NUP210 (Nuclear pore membrane glycoprotein 210) in Homo sapiens (entries 1 to 289 of 869)

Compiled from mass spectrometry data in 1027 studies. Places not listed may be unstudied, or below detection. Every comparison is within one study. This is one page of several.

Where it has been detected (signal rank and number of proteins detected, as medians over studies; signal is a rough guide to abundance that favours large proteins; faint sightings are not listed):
- prostate tumor orthograft (Homo sapiens with Mus musculus) | #39 of 3000 (1 study)
- acute myeloid leukemia cells | #71 of 4300 (1 study)
- Hep3B2.1-7 cells | #160 of 6600 (1 study)
- cervical squamous cell carcinoma cells | #170 of 6300 (1 study)
- Huh7 cells (Homo sapiens with MERS coronavirus) | #190 of 6900 (1 study)
- TEX cells | #190 of 6800 (1 study)
- C-28/I2 cells | #160 of 3800 (1 study)
- D283 Med cells | #250 of 9600 (1 study)
- ML-2 cells | #210 of 5800 (1 study)
- lymphoblastoid cells | #180 of 3600 (2 studies, 180 to 190)
- OCI-Ly1 cells | #310 of 7900 (1 study)
- LS180 cells | #380 of 11000 (1 study)
- peripheral blood AML blasts | #270 of 5500 (1 study)
- HCCLM3 cells | #280 of 5800 (1 study)
- CD4+CCR6+ T cells | #270 of 5000 (1 study)
- peripheral blood leukemia cells | #290 of 5600 (3 studies, 270 to 340)
- AML blasts | #310 of 5800 (2 studies, 300 to 320)
- TT cells | #370 of 8100 (1 study)
- NALM-6 cells | #380 of 8100 (1 study)
- NCI-H929 cells | #390 of 8500 (1 study)
- PLB-985 cells | #350 of 5900 (1 study)
- peripheral blood leukocytes | #290 of 4100 (1 study)
- KG-1 cells | #370 of 6000 (1 study)
- T2 cells | #330 of 4700 (1 study)
- U1 cells (Homo sapiens with Human immunodeficiency virus 1) | #380 of 6400 (1 study)
- iPSC-derived neural cells | #440 of 8300 (1 study)
- PL-21 cells | #370 of 5700 (1 study)
- 1411H cells | #240 of 2100 (1 study)
- JJN-3 cells | #480 of 8400 (1 study)
- RMG-1 cells | #270 of 2500 (1 study)
- KMS-34 cells | #370 of 4700 (1 study)
- CD8+ CAR-T cells | #440 of 6400 (1 study)
- HL-60 cells | #380 of 4600 (6 studies, 140 to 1000)
- Burkitt lymphoma tumor | #400 of 4900 (1 study)
- SET-2 cells | #450 of 5900 (1 study)
- CD34+ bone marrow cells | #380 of 4100 (1 study)
- PSN1 cells | #560 of 8900 (1 study)
- KG-1a cells | #470 of 6000 (1 study)
- Huh7 cells (Homo sapiens with SARS coronavirus) | #480 of 6500 (1 study)
- NB4 cells | #430 of 4900 (2 studies, 300 to 550)
- MKL-1 cells (Homo sapiens with Merkel cell polyomavirus) | #380 of 3900 (1 study)
- P12-ICHIKAWA cells | #360 of 3300 (1 study)
- peripheral blood mononuclear cells | #490 of 5900 (5 studies, 71 to 1900)
- OCI-AML5 cells | #490 of 5900 (1 study)
- SKM-1 cells | #490 of 6000 (1 study)
- HAP1 cells | #540 of 7000 (12 studies, middle half 320 to 950)
- EOL-1 cells | #490 of 5900 (1 study)
- SD-1 cells | #490 of 5700 (1 study)
- U937 cells | #480 of 5400 (6 studies, 330 to 1800)
- MM6 cells | #510 of 5900 (1 study)
- COR-L24 cells | #610 of 8500 (1 study)
- Kasumi-1 cells | #480 of 5200 (2 studies, 450 to 520)
- GSC456 glioblastoma stem cells | #570 of 7000 (1 study)
- CD4+ T cells | #500 of 5200 (4 studies, 220 to 780)
- OCI-AML2 cells | #500 of 5200 (2 studies)
- ME-1 cells | #530 of 5800 (1 study)
- A549-hACE2 cells | #570 of 6700 (1 study)
- A549-hACE2 cells (Homo sapiens with Severe acute respiratory syndrome coronavirus 2) | #580 of 6700 (1 study)
- Mono-Mac-6 cells | #560 of 6000 (1 study)
- LM3 cells | #540 of 5300 (1 study)
- cultured cancer cells | #680 of 8300 (1 study)
- monocytes (Homo sapiens with Zika virus) | #400 of 2800 (1 study)
- MOLT-4 cells | #560 of 5600 (2 studies, 480 to 640)
- 293T cells (Homo sapiens with Severe acute respiratory syndrome coronavirus 2) | #650 of 7600 (1 study)
- NCI-H1568 cells | #640 of 7200 (1 study)
- OMM2.3 cells | #430 of 3300 (1 study)
- LNCaP AI cells | #620 of 6700 (1 study)
- 22Rv1 cells | #540 of 5100 (9 studies, middle half 450 to 560)
- Flp-In T-REx 293 cells | #710 of 8300 (1 study)
- SIG-M5 cells | #600 of 5800 (1 study)
- HMy2.C1R cells | #690 of 7700 (1 study)
- OVCAR-8 cells | #610 of 6000 (3 studies, 540 to 1000)
- chronic lymphocytic leukemia cells | #490 of 3800 (3 studies, 300 to 650)
- THP-1 cells | #530 of 4400 (20 studies, middle half 400 to 1100)
- VL-17A cells | #620 of 6100 (1 study)
- MOLT-16 cells | #460 of 3400 (1 study)
- PEER cells | #470 of 3400 (1 study)
- iPSC-derived neuronal cells | #700 of 7600 (1 study)
- THP-1 macrophages (Homo sapiens with Vaccinia virus) | #690 of 7200 (1 study)
- SNU-C5 cells (Homo sapiens with Escherichia coli) | #780 of 9100 (1 study)
- NCM460 cells | #300 of 1300 (1 study)
- CHLA-266 cells | #440 of 2700 (1 study)
- LNCaP cells | #590 of 5000 (8 studies, middle half 290 to 750)
- THP-1 cells (Homo sapiens with Semliki Forest virus) | #600 of 4900 (1 study)
- HEL92.1.7 cells | #660 of 5800 (1 study)
- MM.1S cells | #630 of 5400 (7 studies, 300 to 1400)
- JeKo-1 cells | #640 of 5500 (1 study)
- iPSC-derived cardiac cells | #720 of 6800 (1 study)
- CD4+ CAR-T cells | #620 of 5100 (1 study)
- kidney organoids | #580 of 4200 (1 study)
- OCI-AML3 cells | #580 of 4300 (3 studies, 580 to 1100)
- regulatory T cells | #500 of 3100 (1 study)
- SNU-C5 cells | #810 of 8000 (1 study)
- WaGa cells (Homo sapiens with Merkel cell polyomavirus) | #590 of 4200 (1 study)
- LOUCY cells | #560 of 3600 (1 study)
- CHME3 cells | #570 of 3800 (1 study)
- HSB-2 cells | #530 of 3300 (1 study)
- PeTa cells | #560 of 3700 (1 study)
- GP2d cells | #730 of 6200 (1 study)
- naive T cells | #680 of 5400 (1 study)
- memory T cells | #700 of 5500 (1 study)
- SW620 cells | #760 of 6500 (5 studies, 500 to 1300)
- CD3+ T cells | #520 of 3100 (1 study)
- RH36 cells | #620 of 4300 (1 study)
- HPAC cells | #750 of 6100 (1 study)
- RS4;11 cells | #730 of 5800 (1 study)
- ALL-SIL cells | #550 of 3300 (1 study)
- LS1034 cells | #850 of 7900 (1 study)
- UPMM3 cells | #550 of 3200 (1 study)
- SeAx cells | #570 of 3500 (1 study)
- MCF7-TR cells | #540 of 3100 (1 study)
- B-ALL cells | #410 of 1800 (1 study)
- MCF7 and T47D cells | #840 of 7400 (1 study)
- PEO1 cells | #770 of 6300 (1 study)
- iPSC-derived cardioids | #660 of 4600 (1 study)
- MOLM-13 cells | #680 of 4800 (4 studies, 350 to 1200)
- MV4-11 cells | #790 of 6300 (6 studies, 290 to 1200)
- neural stem cells | #910 of 8400 (2 studies, 700 to 1100)
- Merkel cell carcinoma xenograft tumor (Homo sapiens with Mus musculus) | #1000 of 11000 (1 study)
- activated CD4+ T cells | #590 of 3400 (1 study)
- SUIT-2.028 cells | #420 of 1700 (1 study)
- testis | #770 of 5700 (1 study)
- 293T cells | #740 of 5400 (2 studies, 630 to 860)
- K562 cells | #790 of 6000 (22 studies, middle half 480 to 1100)
- embryonic stem cells | #860 of 7100 (6 studies, 670 to 1600)
- conventional CD4+ T cells | #560 of 3000 (1 study)
- CD34+ hematopoietic stem/progenitor cells | #860 of 7000 (1 study)
- NCI-H660 cells | #1000 of 9500 (1 study)
- Patu-T cells | #550 of 2800 (1 study)
- SW480 and SW620 cells | #630 of 3700 (1 study)
- thymus | #580 of 3100 (1 study)
- stem cell-derived cerebral organoids | #790 of 5600 (1 study)
- UPMM2 cells | #580 of 3000 (1 study)
- SU.86.86 cells | #940 of 7900 (1 study)
- SaOS-2 cells | #780 of 5400 (2 studies, 740 to 820)
- H441 cells | #930 of 7600 (3 studies, 68 to 1300)
- urothelial tumoroids | #660 of 3800 (1 study)
- ovarian clear cell carcinoma cells | #840 of 6100 (1 study)
- HPB-ALL cells | #610 of 3200 (1 study)
- C1R cells | #510 of 2200 (1 study)
- Calu-3 cells (Homo sapiens with Severe acute respiratory syndrome coronavirus 2) | #940 of 7400 (3 studies, 850 to 1900)
- Expi293F cells | #630 of 3400 (1 study)
- UMRC-2 cells | #540 of 2400 (1 study)
- OE33 cells | #740 of 4600 (2 studies, 470 to 1000)
- induced regulatory T cells | #650 of 3500 (1 study)
- kidney cortex | #880 of 6200 (1 study)
- proximal tubular epithelial cells | #900 of 6400 (1 study)
- HCT-15 cells | #830 of 5400 (1 study)
- SKOV3-IP1 cells | #900 of 6300 (1 study)
- umbilical cord blood | #530 of 2200 (1 study)
- A549 cells (Homo sapiens with Influenza A virus) | #960 of 7100 (4 studies, 570 to 1800)
- RPMI-8226 cells | #800 of 4900 (3 studies, 520 to 980)
- sperm | #660 of 3300 (8 studies, middle half 520 to 920)
- BT-474 cells | #1000 of 7700 (2 studies, 640 to 1400)
- bone marrow | #720 of 3800 (2 studies, 680 to 750)
- RC-K8 cells | #1000 of 7800 (1 study)
- renal proximal tubular epithelial cells (Homo sapiens with BK polyomavirus) | #1000 of 7500 (1 study)
- prostate cancer cells | #990 of 7100 (3 studies, 250 to 1100)
- AML cells | #900 of 5800 (4 studies, 600 to 4400)
- MKN45 cells | #590 of 2400 (1 study)
- bladder cancer cell lines | #840 of 4900 (1 study)
- granulosa cells | #760 of 4000 (4 studies, 440 to 1100)
- A1847 cells | #800 of 4400 (1 study)
- renal proximal tubular epithelial cells | #1100 of 7500 (1 study)
- diffuse intrinsic pontine glioma cells | #620 of 2600 (1 study)
- Jurkat cells | #960 of 6200 (17 studies, middle half 530 to 1300)
- tumor | #970 of 6200 (1 study)
- T cells | #760 of 3700 (7 studies, 420 to 1300)
- iPSC-derived retinal pigment epithelium | #1100 of 7600 (1 study)
- neural stem cell spheroids | #640 of 2600 (1 study)
- SW1463 cells | #1200 of 8600 (1 study)
- glioma stem cells | #1100 of 7000 (3 studies, 690 to 1300)
- KCNR cells | #1200 of 8700 (1 study)
- HCT116 cells | #940 of 5400 (31 studies, middle half 710 to 1200)
- craniopharyngioma | #770 of 3600 (1 study)
- naive B cells | #740 of 3300 (2 studies, 670 to 800)
- retinal pigment epithelium | #1100 of 7100 (1 study)
- enteroids | #1000 of 6300 (1 study)
- HEK293 Flp-In cells | #1200 of 8400 (1 study)
- ARPE-19 cells | #1100 of 6600 (2 studies, 770 to 1300)
- UPMD2 cells | #730 of 3200 (1 study)
- SNU-423 cells | #1100 of 6600 (1 study)
- hESC-derived organoids | #1100 of 7200 (1 study)
- MEL202 R625G-DEG cells | #1200 of 7900 (1 study)
- THP-1 macrophages | #910 of 4800 (8 studies, middle half 720 to 1100)
- pleura | #980 of 5500 (1 study)
- induced pluripotent stem cells | #1100 of 7200 (19 studies, middle half 1000 to 1300)
- glioblastoma stem cells | #720 of 2900 (2 studies, 260 to 1200)
- KM12L4a cells | #1000 of 5600 (1 study)
- urothelial tumor cells | #810 of 3700 (1 study)
- KBM-7 cells | #1200 of 7500 (1 study)
- T-REx-293 cells | #1100 of 7100 (2 studies, 760 to 1500)
- B cells | #720 of 2900 (3 studies, 720 to 980)
- Capan-2 cells | #940 of 4900 (1 study)
- A549 cells (Homo sapiens with Influenza B virus) | #980 of 5300 (1 study)
- vertebra bone marrow | #1000 of 5400 (1 study)
- BT12 cells | #660 of 2400 (1 study)
- embryoid bodies | #1200 of 7200 (1 study)
- intestine | #700 of 2600 (1 study)
- NUGC-4 cells | #670 of 2300 (1 study)
- KYSE-270 cells | #1300 of 8300 (1 study)
- MAST109 cells | #1300 of 8700 (1 study)
- bone marrow leukemic blasts | #650 of 2200 (1 study)
- T-ALL cells | #980 of 4800 (2 studies, 770 to 1200)
- Huh7 cells | #1200 of 7200 (11 studies, middle half 550 to 1400)
- QBI-293 cells | #1200 of 7000 (1 study)
- induced hepatocytes | #1100 of 5900 (1 study)
- IGROV1 cells | #1000 of 5200 (1 study)
- HepAD38 cells | #950 of 4400 (1 study)
- ovarian carcinoma | #960 of 4400 (1 study)
- CHP-212 cells | #630 of 1900 (1 study)
- SEM cells | #1300 of 8100 (1 study)
- A549 cells (Homo sapiens with Human adenovirus C serotype 5) | #1100 of 5600 (1 study)
- HEK293 cells | #1100 of 5700 (48 studies, middle half 770 to 1500)
- 92-1 cells | #790 of 2900 (1 study)
- monocytes | #790 of 2900 (4 studies, 640 to 2000)
- OV231 cells | #1200 of 7200 (1 study)
- gastric cancer cell lines | #1300 of 7500 (1 study)
- CD8+ T cells | #760 of 2600 (3 studies, 520 to 1600)
- SH-SY5Y cells | #1300 of 7100 (15 studies, middle half 740 to 1800)
- AMO-1 cells | #930 of 3900 (2 studies, 450 to 1400)
- kidney tubulointerstitium | #1200 of 6800 (1 study)
- HEK293T cells (Homo sapiens with Human immunodeficiency virus 2) | #420 of 810 (1 study)
- leukemic stem/progenitor cells | #1300 of 7800 (1 study)
- ovarian tumor | #1300 of 7300 (3 studies, 1000 to 1700)
- PC-3 cells | #1100 of 5200 (9 studies, middle half 730 to 1700)
- NB1 cells | #1400 of 8300 (2 studies, 670 to 2100)
- MCF-7 cells | #980 of 4200 (33 studies, middle half 620 to 1500)
- astrocytes (Homo sapiens with Human immunodeficiency virus 1 with Severe acute respiratory syndrome coronavirus 2) | #1100 of 5600 (1 study)
- H4 neuroglioma cells | #890 of 3500 (1 study)
- rectal cancer | #960 of 4000 (1 study)
- Calu-3 cells | #1300 of 7400 (2 studies, 710 to 1900)
- medulloblastoma | #1300 of 7700 (2 studies, 1200 to 1500)
- iPS cells | #880 of 3400 (5 studies, 610 to 2500)
- KARPAS-45 cells | #880 of 3400 (1 study)
- MDA-MB-468 cells | #1100 of 5600 (5 studies, 960 to 1800)
- CCRF-CEM cells | #930 of 3600 (1 study)
- RKO cells | #1200 of 5600 (8 studies, middle half 830 to 1600)
- metastatic tumor | #700 of 2100 (1 study)
- Ishikawa cells | #1100 of 5400 (2 studies, 450 to 1800)
- LNCaP-abl cells | #680 of 1900 (1 study)
- KM12 cells | #1200 of 5500 (2 studies, 1100 to 1300)
- MDA-MB-231-LM2 cells | #1200 of 5600 (1 study)
- gastric tumor tissue immune cells | #640 of 1600 (1 study)
- cancer cell lines | #1300 of 6900 (2 studies, 1100 to 1500)
- pelvis | #1200 of 5400 (1 study)
- HT-29 cells | #1300 of 7100 (6 studies, 700 to 2100)
- NT2-D1 cells | #1100 of 4800 (1 study)
- mobilized peripheral blood CD34+ cells | #1400 of 8300 (1 study)
- HepG2 cells | #1200 of 6200 (19 studies, middle half 870 to 2200)
- OVCAR-3 cells | #1500 of 8700 (2 studies, 1200 to 1800)
- placenta barrier model | #1400 of 7200 (1 study)
- BT-20 cells | #1300 of 6000 (2 studies, 300 to 2200)
- MKN cells | #760 of 2200 (1 study)
- PNT1A cells | #1200 of 5300 (1 study)
- low-grade serous ovarian cancer cells | #950 of 3400 (1 study)
- HEK293T cells | #1200 of 5300 (43 studies, middle half 760 to 1600)
- astrocytes (Homo sapiens with Severe acute respiratory syndrome coronavirus 2) | #1200 of 5600 (1 study)
- CaOV3 cells | #1200 of 5000 (1 study)
- T47D cells | #980 of 3600 (7 studies, 340 to 1200)
- iPSC-derived midbrain progenitor cells | #1300 of 6700 (1 study)
- pelvis bone marrow | #1200 of 5500 (1 study)
- DU145 cells | #1300 of 6200 (2 studies)
- pancreatic neuroendocrine neoplasm | #1400 of 7000 (1 study)
- BPH1 cells | #660 of 1600 (1 study)
- medulloblastoma tumor | #1500 of 8300 (1 study)
- colon organoids | #1200 of 5400 (2 studies, 500 to 2000)
- CD8+ T cell clones | #890 of 2800 (1 study)
- cerebral organoids | #1200 of 5400 (7 studies, 640 to 2300)
- brain organoids (Homo sapiens with Oropouche virus) | #1200 of 5200 (1 study)
- small airway | #880 of 2600 (1 study)
- vertebra | #1300 of 5700 (1 study)
- neuroepithelial stem cells | #980 of 3200 (1 study)
- lymphoma cell lines | #1600 of 9100 (1 study)
- U251 cells | #1400 of 6600 (2 studies, 940 to 1900)
- SK-N-BE(2) cells | #1400 of 6600 (2 studies, 1300 to 1500)
- SW1710 cells | #870 of 2500 (1 study)
- ventricular zone | #880 of 2600 (1 study)
- neural progenitor cells | #1400 of 6500 (4 studies, 930 to 2000)
- melanoma | #1400 of 6100 (2 studies, 720 to 2000)
- BT-549 cells | #1500 of 7200 (2 studies, 860 to 2200)
- blood | #1000 of 3400 (1 study)
- BE(2)-C cells | #1500 of 7400 (1 study)
- Mast97 cells | #1700 of 8700 (1 study)
- exocrine pancreas parenchyma | #1400 of 5900 (1 study)
- A549-ACE2 cells | #1400 of 5700 (3 studies, 550 to 2200)
- Huh7 cells (Homo sapiens with Severe acute respiratory syndrome coronavirus 2) | #1400 of 5900 (2 studies, 480 to 2300)
- intestinal epithelial cell monolayers | #1300 of 5500 (1 study)
- A549 cells (Homo sapiens with Simian adenovirus Y25 with Severe acute respiratory syndrome coronavirus 2) | #1500 of 6400 (1 study)